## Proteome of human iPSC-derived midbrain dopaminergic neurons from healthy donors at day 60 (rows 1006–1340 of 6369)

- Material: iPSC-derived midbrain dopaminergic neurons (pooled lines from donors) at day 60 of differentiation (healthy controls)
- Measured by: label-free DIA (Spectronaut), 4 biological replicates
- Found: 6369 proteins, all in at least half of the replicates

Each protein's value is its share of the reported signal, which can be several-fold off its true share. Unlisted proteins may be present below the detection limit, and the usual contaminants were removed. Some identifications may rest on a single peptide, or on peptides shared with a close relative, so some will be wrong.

| gene | protein | amount (%) |
| --- | --- | --- |
| EML4 | Echinoderm microtubule-associated protein-like 4 | 0.02 |
| SEC13 | Protein SEC13 homolog | 0.02 |
| RPRD1B | Regulation of nuclear pre-mRNA domain-containing protein 1B | 0.02 |
| SLC39A7 | Zinc transporter SLC39A7 | 0.02 |
| TSPAN3 | Tetraspanin-3 | 0.02 |
| SYNGR1 | Synaptogyrin-1 | 0.02 |
| TMEM11 | Transmembrane protein 11, mitochondrial | 0.02 |
| ENPEP | Glutamyl aminopeptidase | 0.02 |
| ARPC1B | Actin-related protein 2/3 complex subunit 1B | 0.02 |
| IDH3A | Isocitrate dehydrogenase [NAD] subunit alpha, mitochondrial | 0.02 |
| GNAI1 | Guanine nucleotide-binding protein G(i) subunit alpha-1 | 0.02 |
| NAGA | Alpha-N-acetylgalactosaminidase | 0.02 |
| ETF1 | Eukaryotic peptide chain release factor subunit 1 | 0.02 |
| CAPRIN1 | Caprin-1 | 0.02 |
| P3H1 | Prolyl 3-hydroxylase 1 | 0.02 |
| PREPL | Prolyl endopeptidase-like | 0.019 |
| ACADVL | Very long-chain specific acyl-CoA dehydrogenase, mitochondrial | 0.019 |
| PLIN3 | Perilipin-3 | 0.019 |
| USO1 | General vesicular transport factor p115 | 0.019 |
| HAGH | Hydroxyacylglutathione hydrolase, mitochondrial | 0.019 |
| ALDH18A1 | Delta-1-pyrroline-5-carboxylate synthase | 0.019 |
| SNRPD1 | Small nuclear ribonucleoprotein Sm D1 | 0.019 |
| FARSA | Phenylalanine--tRNA ligase alpha subunit | 0.019 |
| ISYNA1 | Inositol-3-phosphate synthase 1 | 0.019 |
| RO60 | RNA-binding protein RO60 | 0.019 |
| ILF2 | Interleukin enhancer-binding factor 2 | 0.019 |
| TRIO | Triple functional domain protein | 0.019 |
| AIMP1 | Aminoacyl tRNA synthase complex-interacting multifunctional protein 1 | 0.019 |
| LAMTOR5 | Ragulator complex protein LAMTOR5 | 0.019 |
| RAB5C | Ras-related protein Rab-5C | 0.019 |
| DAD1 | Dolichyl-diphosphooligosaccharide--protein glycosyltransferase subunit DAD1 | 0.019 |
| SLC25A22 | Mitochondrial glutamate carrier 1 | 0.019 |
| COPE | Coatomer subunit epsilon | 0.019 |
| RPL13 | Large ribosomal subunit protein eL13 | 0.019 |
| DBNL | Drebrin-like protein | 0.019 |
| LGALS3 | Galectin-3 | 0.019 |
| SRSF2 | Serine/arginine-rich splicing factor 2 | 0.019 |
| RALA | Ras-related protein Ral-A | 0.019 |
| CADPS | Calcium-dependent secretion activator 1 | 0.019 |
| DYNC1I1 | Cytoplasmic dynein 1 intermediate chain 1 | 0.019 |
| VAPB | Vesicle-associated membrane protein-associated protein B/C | 0.019 |
| ACOT13 | Acyl-coenzyme A thioesterase 13 | 0.019 |
| ATP6V1C1 | V-type proton ATPase subunit C 1 | 0.019 |
| DENR | Density-regulated protein | 0.019 |
| RAB35 | Ras-related protein Rab-35 | 0.019 |
| FUCA2 | Plasma alpha-L-fucosidase | 0.019 |
| RPL3 | Large ribosomal subunit protein uL3 | 0.019 |
| SERPINB6 | Serpin B6 | 0.019 |
| UBFD1 | Ubiquitin domain-containing protein UBFD1 | 0.019 |
| OPA1 | Dynamin-like GTPase OPA1, mitochondrial | 0.019 |
| SUGT1 | Protein SGT1 homolog | 0.019 |
| NCALD | Neurocalcin-delta | 0.019 |
| MATN1 | Matrilin-1 | 0.019 |
| PSMD2 | 26S proteasome non-ATPase regulatory subunit 2 | 0.019 |
| ARPC5L | Actin-related protein 2/3 complex subunit 5-like protein | 0.019 |
| PSMC6 | 26S proteasome regulatory subunit 10B | 0.019 |
| ELOC | Elongin-C | 0.019 |
| BTF3L4 | Transcription factor BTF3 homolog 4 | 0.018 |
| LANCL1 | Glutathione S-transferase LANCL1 | 0.018 |
| SDHA | Succinate dehydrogenase [ubiquinone] flavoprotein subunit, mitochondrial | 0.018 |
| PAK2 | Serine/threonine-protein kinase PAK 2 | 0.018 |
| DNM1L | Dynamin-1-like protein | 0.018 |
| FADS2 | Acyl-CoA 6-desaturase | 0.018 |
| DNM1 | Dynamin-1 | 0.018 |
| TUBAL3 | Tubulin alpha chain-like 3 | 0.018 |
| GET3 | ATPase GET3 | 0.018 |
| TPM2 | Tropomyosin beta chain | 0.018 |
| ATP2A2 | Sarcoplasmic/endoplasmic reticulum calcium ATPase 2 | 0.018 |
| PABPC1 | Polyadenylate-binding protein 1 | 0.018 |
| ATIC | Bifunctional purine biosynthesis protein ATIC | 0.018 |
| PACSIN2 | Protein kinase C and casein kinase substrate in neurons protein 2 | 0.018 |
| CRYM | Ketimine reductase mu-crystallin | 0.018 |
| EPRS1 | Bifunctional glutamate/proline--tRNA ligase | 0.018 |
| RAP1B | Ras-related protein Rap-1b | 0.018 |
| RPS26 | Small ribosomal subunit protein eS26 | 0.018 |
| DNAJC12 | DnaJ homolog subfamily C member 12 | 0.018 |
| H1-2 | Histone H1.2 | 0.018 |
| MT-CO2 | Cytochrome c oxidase subunit 2 | 0.018 |
| SLC7A5 | Large neutral amino acids transporter small subunit 1 | 0.018 |
| CSNK2B | Casein kinase II subunit beta | 0.018 |
| GSR | Glutathione reductase, mitochondrial | 0.018 |
| NIBAN2 | Protein Niban 2 | 0.018 |
| CFL2 | Cofilin-2 | 0.018 |
| MLEC | Malectin | 0.018 |
| TMEM109 | Voltage-gated monoatomic cation channel TMEM109 | 0.018 |
| VARS1 | Valine--tRNA ligase | 0.018 |
| PSMD14 | 26S proteasome non-ATPase regulatory subunit 14 | 0.018 |
| DIABLO | Diablo IAP-binding mitochondrial protein | 0.018 |
| RAB6B | Ras-related protein Rab-6B | 0.018 |
| HTRA1 | Serine protease HTRA1 | 0.018 |
| SACS | Sacsin | 0.018 |
| G6PD | Glucose-6-phosphate 1-dehydrogenase | 0.018 |
| TMA7B/TMA7 | Translation machinery-associated protein 7B | 0.018 |
| PPP1R14B | Protein phosphatase 1 regulatory subunit 14B | 0.018 |
| SET | Protein SET | 0.018 |
| MTCL3 | Microtubule cross-linking factor 3 | 0.018 |
| BLVRA | Biliverdin reductase A | 0.018 |
| POTEF | POTE ankyrin domain family member F | 0.018 |
| ATP2B4 | Plasma membrane calcium-transporting ATPase 4 | 0.018 |
| CISD2 | CDGSH iron-sulfur domain-containing protein 2 | 0.018 |
| GABARAPL2 | Gamma-aminobutyric acid receptor-associated protein-like 2 | 0.018 |
| RPL18 | Large ribosomal subunit protein eL18 | 0.018 |
| SNCB | Beta-synuclein | 0.018 |
| PHYHIPL | Phytanoyl-CoA hydroxylase-interacting protein-like | 0.018 |
| SMAP1 | Stromal membrane-associated protein 1 | 0.018 |
| MRPL12 | Large ribosomal subunit protein bL12m | 0.018 |
| SF3B3 | Splicing factor 3B subunit 3 | 0.018 |
| NCDN | Neurochondrin | 0.018 |
| RBM8A | RNA-binding protein 8A | 0.018 |
| GFPT1 | Glutamine--fructose-6-phosphate aminotransferase [isomerizing] 1 | 0.018 |
| MAP1A | Microtubule-associated protein 1A | 0.018 |
| HIBADH | 3-hydroxyisobutyrate dehydrogenase, mitochondrial | 0.018 |
| NECAP1 | Adaptin ear-binding coat-associated protein 1 | 0.018 |
| POSTN | Periostin | 0.017 |
| RPL23A | Large ribosomal subunit protein uL23 | 0.017 |
| HNRNPR | Heterogeneous nuclear ribonucleoprotein R | 0.017 |
| GLUD1 | Glutamate dehydrogenase 1, mitochondrial | 0.017 |
| TSTD1 | Thiosulfate:glutathione sulfurtransferase | 0.017 |
| TARS1 | Threonine--tRNA ligase 1, cytoplasmic | 0.017 |
| LRRC47 | Leucine-rich repeat-containing protein 47 | 0.017 |
| ZYX | Zyxin | 0.017 |
| EMD | Emerin | 0.017 |
| EML3 | Echinoderm microtubule-associated protein-like 3 | 0.017 |
| PSPC1 | Paraspeckle component 1 | 0.017 |
| ASS1 | Argininosuccinate synthase | 0.017 |
| ACSL3 | Fatty acid CoA ligase Acsl3 | 0.017 |
| SLC44A2 | Choline transporter-like protein 2 | 0.017 |
| NSFL1C | NSFL1 cofactor p47 | 0.017 |
| PTGES | Prostaglandin E synthase | 0.017 |
| TMEM43 | Transmembrane protein 43 | 0.017 |
| HMGB2 | High mobility group protein B2 | 0.017 |
| NUCKS1 | Nuclear ubiquitous casein and cyclin-dependent kinase substrate 1 | 0.017 |
| HAPLN1 | Hyaluronan and proteoglycan link protein 1 | 0.017 |
| ACBD3 | Golgi resident protein GCP60 | 0.017 |
| BCAT1 | Branched-chain-amino-acid aminotransferase, cytosolic | 0.017 |
| PPP2CA | Serine/threonine-protein phosphatase 2A catalytic subunit alpha isoform | 0.017 |
| NDRG1 | Protein NDRG1 | 0.017 |
| FAM184B | Protein FAM184B | 0.017 |
| BPIFB1 | BPI fold-containing family B member 1 | 0.017 |
| HSBP1 | Heat shock factor-binding protein 1 | 0.017 |
| APOO | MICOS complex subunit MIC26 | 0.017 |
| ATAT1 | Alpha-tubulin N-acetyltransferase 1 | 0.017 |
| LARS1 | Leucine--tRNA ligase, cytoplasmic | 0.017 |
| SSBP1 | Single-stranded DNA-binding protein, mitochondrial | 0.017 |
| HNRNPUL1 | Heterogeneous nuclear ribonucleoprotein U-like protein 1 | 0.017 |
| DNAJB11 | DnaJ homolog subfamily B member 11 | 0.017 |
| LTA4H | Leukotriene A-4 hydrolase | 0.017 |
| SLC25A13 | Electrogenic aspartate/glutamate antiporter SLC25A13, mitochondrial | 0.017 |
| LAMTOR2 | Ragulator complex protein LAMTOR2 | 0.017 |
| GMPS | GMP synthase [glutamine-hydrolyzing] | 0.017 |
| TMEM64 | Transmembrane protein 64 | 0.017 |
| PSMD6 | 26S proteasome non-ATPase regulatory subunit 6 | 0.017 |
| PFKM | ATP-dependent 6-phosphofructokinase, muscle type | 0.017 |
| TRIM2 | Tripartite motif-containing protein 2 | 0.017 |
| CORO1A | Coronin-1A | 0.017 |
| RAP1GAP2 | Rap1 GTPase-activating protein 2 | 0.017 |
| GBA1 | Lysosomal acid glucosylceramidase | 0.017 |
| STAM | Signal transducing adapter molecule 1 | 0.017 |
| TIMM13 | Mitochondrial import inner membrane translocase subunit Tim13 | 0.017 |
| SARNP | SAP domain-containing ribonucleoprotein | 0.017 |
| XPO1 | Exportin-1 | 0.017 |
| DDX42 | ATP-dependent RNA helicase DDX42 | 0.017 |
| SERPINB9 | Serpin B9 | 0.017 |
| COL5A2 | Collagen alpha-2(V) chain | 0.017 |
| NDUFAB1 | Acyl carrier protein, mitochondrial | 0.017 |
| LAMTOR3 | Ragulator complex protein LAMTOR3 | 0.017 |
| SCP2 | Sterol carrier protein 2 | 0.017 |
| COX7A2 | Cytochrome c oxidase subunit 7A2, mitochondrial | 0.017 |
| SERPINE2 | Glia-derived nexin | 0.017 |
| CNP | 2',3'-cyclic-nucleotide 3'-phosphodiesterase | 0.017 |
| LONP1 | Lon protease homolog, mitochondrial | 0.016 |
| CEND1 | Cell cycle exit and neuronal differentiation protein 1 | 0.016 |
| NDUFS1 | NADH-ubiquinone oxidoreductase 75 kDa subunit, mitochondrial | 0.016 |
| PCDH19 | Protocadherin-19 | 0.016 |
| LIN7C | Protein lin-7 homolog C | 0.016 |
| EPS15 | Epidermal growth factor receptor substrate 15 | 0.016 |
| APRT | Adenine phosphoribosyltransferase | 0.016 |
| DDX5 | Probable ATP-dependent RNA helicase DDX5 | 0.016 |
| DLG1 | Disks large homolog 1 | 0.016 |
| PPP1CA | Serine/threonine-protein phosphatase PP1-alpha catalytic subunit | 0.016 |
| GYPC | Glycophorin-C | 0.016 |
| ADCYAP1 | Pituitary adenylate cyclase-activating polypeptide | 0.016 |
| NLN | Neurolysin, mitochondrial | 0.016 |
| CZIB | CXXC motif containing zinc binding protein | 0.016 |
| TBCD | Tubulin-specific chaperone D | 0.016 |
| BOLA2 | BolA-like protein 2 | 0.016 |
| SMS | Spermine synthase | 0.016 |
| EIF4B | Eukaryotic translation initiation factor 4B | 0.016 |
| MANBA | Beta-mannosidase | 0.016 |
| MESD | LRP chaperone MESD | 0.016 |
| HDGFL3 | Hepatoma-derived growth factor-related protein 3 | 0.016 |
| AMPH | Amphiphysin | 0.016 |
| HGS | Hepatocyte growth factor-regulated tyrosine kinase substrate | 0.016 |
| SELENOI | Ethanolaminephosphotransferase 1 | 0.016 |
| GRN | Progranulin | 0.016 |
| GPX8 | Probable glutathione peroxidase 8 | 0.016 |
| KTN1 | Kinectin | 0.016 |
| CYFIP2 | Cytoplasmic FMR1-interacting protein 2 | 0.016 |
| FBXO2 | F-box only protein 2 | 0.016 |
| FHL1 | Four and a half LIM domains protein 1 | 0.016 |
| ATP6V1B1 | V-type proton ATPase subunit B, kidney isoform | 0.016 |
| MYO1C | Unconventional myosin-Ic | 0.016 |
| PAM | Peptidyl-glycine alpha-amidating monooxygenase | 0.016 |
| FARP1 | FERM, ARHGEF and pleckstrin domain-containing protein 1 | 0.016 |
| SEPTIN5 | Septin-5 | 0.016 |
| ITFG1 | T-cell immunomodulatory protein | 0.016 |
| COX6B1 | Cytochrome c oxidase subunit 6B1 | 0.016 |
| TRA2B | Transformer-2 protein homolog beta | 0.016 |
| SLC6A17 | Sodium-dependent neutral amino acid transporter SLC6A17 | 0.016 |
| EMP3 | Epithelial membrane protein 3 | 0.016 |
| GNA11 | Guanine nucleotide-binding protein subunit alpha-11 | 0.016 |
| IMMT | MICOS complex subunit MIC60 | 0.016 |
| PPME1 | Protein phosphatase methylesterase 1 | 0.016 |
| SMC1A | Structural maintenance of chromosomes protein 1A | 0.016 |
| PKIA | cAMP-dependent protein kinase inhibitor alpha | 0.016 |
| PPT1 | Palmitoyl-protein thioesterase 1 | 0.016 |
| ALDH6A1 | Methylmalonate-semialdehyde/malonate-semialdehyde dehydrogenase [acylating], mitochondrial | 0.016 |
| RPS17 | Small ribosomal subunit protein eS17 | 0.016 |
| TUBA4A | Tubulin alpha-4A chain | 0.016 |
| STOM | Stomatin | 0.016 |
| OPLAH | 5-oxoprolinase | 0.016 |
| MRC2 | C-type mannose receptor 2 | 0.016 |
| TIMP2 | Metalloproteinase inhibitor 2 | 0.016 |
| WDR82 | WD repeat-containing protein 82 | 0.016 |
| CAMKV | CaM kinase-like vesicle-associated protein | 0.016 |
| SEC61A1 | Protein transport protein Sec61 subunit alpha isoform 1 | 0.016 |
| ARX | Homeobox protein ARX | 0.016 |
| HMGB1 | High mobility group protein B1 | 0.016 |
| PEPD | Xaa-Pro dipeptidase | 0.016 |
| PTGIS | Prostacyclin synthase | 0.016 |
| PABPN1 | Polyadenylate-binding protein 2 | 0.016 |
| GFUS | GDP-L-fucose synthase | 0.016 |
| ABRACL | Costars family protein ABRACL | 0.016 |
| SRPRB | Signal recognition particle receptor subunit beta | 0.016 |
| RAB3GAP2 | Rab3 GTPase-activating protein non-catalytic subunit | 0.016 |
| POR | NADPH--cytochrome P450 reductase | 0.015 |
| HSPA4L | Heat shock 70 kDa protein 4L | 0.015 |
| EIF2S3 | Eukaryotic translation initiation factor 2 subunit 3 | 0.015 |
| GPRIN1 | G protein-regulated inducer of neurite outgrowth 1 | 0.015 |
| TMOD3 | Tropomodulin-3 | 0.015 |
| MBOAT7 | Membrane-bound acylglycerophosphatidylinositol O-acyltransferase MBOAT7 | 0.015 |
| EDF1 | Endothelial differentiation-related factor 1 | 0.015 |
| EIF5 | Eukaryotic translation initiation factor 5 | 0.015 |
| CPXM1 | Probable carboxypeptidase X1 | 0.015 |
| FAM177A1 | Protein FAM177A1 | 0.015 |
| MYEF2 | Myelin expression factor 2 | 0.015 |
| RPS27 | Small ribosomal subunit protein eS27 | 0.015 |
| ASNS | Asparagine synthetase [glutamine-hydrolyzing] | 0.015 |
| GOLT1B | Vesicle transport protein GOT1B | 0.015 |
| HNRNPF | Heterogeneous nuclear ribonucleoprotein F | 0.015 |
| PDCD6IP | Programmed cell death 6-interacting protein | 0.015 |
| IGFBP4 | Insulin-like growth factor-binding protein 4 | 0.015 |
| KIF5B | Kinesin-1 heavy chain | 0.015 |
| DDT | D-dopachrome decarboxylase | 0.015 |
| CALB1 | Calbindin | 0.015 |
| VDAC3 | Non-selective voltage-gated ion channel VDAC3 | 0.015 |
| COPS6 | COP9 signalosome complex subunit 6 | 0.015 |
| TPP1 | Tripeptidyl-peptidase 1 | 0.015 |
| TRAPPC3 | Trafficking protein particle complex subunit 3 | 0.015 |
| HSD17B4 | Peroxisomal multifunctional enzyme type 2 | 0.015 |
| LYPLA2 | Acyl-protein thioesterase 2 | 0.015 |
| SNX2 | Sorting nexin-2 | 0.015 |
| TFAM | Transcription factor A, mitochondrial | 0.015 |
| CHL1 | Neural cell adhesion molecule L1-like protein | 0.015 |
| ACSL4 | Long-chain-fatty-acid--CoA ligase 4 | 0.015 |
| SNRPB/SNRPN | Small nuclear ribonucleoprotein-associated proteins B and B' | 0.015 |
| KIF2A | Kinesin-like protein KIF2A | 0.015 |
| GSTK1 | Glutathione S-transferase kappa 1 | 0.015 |
| UQCRH | Cytochrome b-c1 complex subunit 6, mitochondrial | 0.015 |
| DDX3X | ATP-dependent RNA helicase DDX3X | 0.015 |
| ATXN10 | Ataxin-10 | 0.015 |
| TXNL1 | Thioredoxin-like protein 1 | 0.015 |
| CASK | Peripheral plasma membrane protein CASK | 0.015 |
| LAMTOR4 | Ragulator complex protein LAMTOR4 | 0.015 |
| CTNND1 | Catenin delta-1 | 0.015 |
| IMPDH2 | Inosine-5'-monophosphate dehydrogenase 2 | 0.015 |
| DDC | Aromatic-L-amino-acid decarboxylase | 0.015 |
| LYPLA1 | Acyl-protein thioesterase 1 | 0.015 |
| ANXA4 | Annexin A4 | 0.015 |
| OXSR1 | Serine/threonine-protein kinase OSR1 | 0.015 |
| MAT2A | S-adenosylmethionine synthase isoform type-2 | 0.015 |
| MYOF | Myoferlin | 0.015 |
| RPS6 | Small ribosomal subunit protein eS6 | 0.015 |
| SEMA4B | Semaphorin-4B | 0.015 |
| UFD1 | Ubiquitin recognition factor in ER-associated degradation protein 1 | 0.015 |
| CYP51A1 | Lanosterol 14-alpha demethylase | 0.015 |
| FAM98B | Protein FAM98B | 0.015 |
| DKK3 | Dickkopf-related protein 3 | 0.015 |
| YBX1 | Y-box-binding protein 1 | 0.015 |
| UQCRB | Cytochrome b-c1 complex subunit 7 | 0.015 |
| NUDT5 | ADP-sugar pyrophosphatase | 0.015 |
| MCTS1 | Malignant T-cell-amplified sequence 1 | 0.015 |
| PDCD6 | Programmed cell death protein 6 | 0.015 |
| SLC2A3 | Solute carrier family 2, facilitated glucose transporter member 3 | 0.015 |
| ATL3 | Atlastin-3 | 0.015 |
| FBN2 | Fibrillin-2 | 0.015 |
| LRPAP1 | Alpha-2-macroglobulin receptor-associated protein | 0.015 |
| MCAM | Cell surface glycoprotein MUC18 | 0.015 |
| COX6C | Cytochrome c oxidase subunit 6C | 0.015 |
| RBBP4 | Histone-binding protein RBBP4 | 0.015 |
| PGM2 | Phosphopentomutase | 0.015 |
| MACROD1 | ADP-ribose glycohydrolase MACROD1 | 0.015 |
| ARF6 | ADP-ribosylation factor 6 | 0.014 |
| PAIP1 | Polyadenylate-binding protein-interacting protein 1 | 0.014 |
| GSK3B | Glycogen synthase kinase-3 beta | 0.014 |
| PTPRN | Receptor-type tyrosine-protein phosphatase-like N | 0.014 |
| VPS45 | Vacuolar protein sorting-associated protein 45 | 0.014 |
| CPS1 | Carbamoyl-phosphate synthase [ammonia], mitochondrial | 0.014 |
| PSMD9 | 26S proteasome non-ATPase regulatory subunit 9 | 0.014 |
| IPO7 | Importin-7 | 0.014 |
| VPS26B | Vacuolar protein sorting-associated protein 26B | 0.014 |
| EIF4G1 | Eukaryotic translation initiation factor 4 gamma 1 | 0.014 |
| GART | Trifunctional purine biosynthetic protein adenosine-3 | 0.014 |
| GET1 | Guided entry of tail-anchored proteins factor 1 | 0.014 |
| SF3B2 | Splicing factor 3B subunit 2 | 0.014 |
| ARL6IP1 | ADP-ribosylation factor-like protein 6-interacting protein 1 | 0.014 |
| TM9SF3 | Transmembrane 9 superfamily member 3 | 0.014 |
| ADRM1 | Proteasomal ubiquitin receptor ADRM1 | 0.014 |
| CD276 | CD276 antigen | 0.014 |
| CERS6 | Ceramide synthase 6 | 0.014 |
| GM2A | Ganglioside GM2 activator | 0.014 |
| PDXP | Chronophin | 0.014 |
| PTN | Pleiotrophin | 0.014 |
| EIF4A3 | Eukaryotic initiation factor 4A-III | 0.014 |
| C12orf57 | Protein C10 | 0.014 |
| SRP54 | Signal recognition particle subunit SRP54 | 0.014 |
| M6PR | Cation-dependent mannose-6-phosphate receptor | 0.014 |
| COPS8 | COP9 signalosome complex subunit 8 | 0.014 |
| TMOD2 | Tropomodulin-2 | 0.014 |
| FKBP7 | Peptidyl-prolyl cis-trans isomerase FKBP7 | 0.014 |
| LARP1 | La-related protein 1 | 0.014 |
| BRK1 | Protein BRICK1 | 0.014 |
| GORASP2 | Golgi reassembly-stacking protein 2 | 0.014 |
| SNRNP70 | U1 small nuclear ribonucleoprotein 70 kDa | 0.014 |
| AFG3L2 | Mitochondrial inner membrane m-AAA protease component AFG3L2 | 0.014 |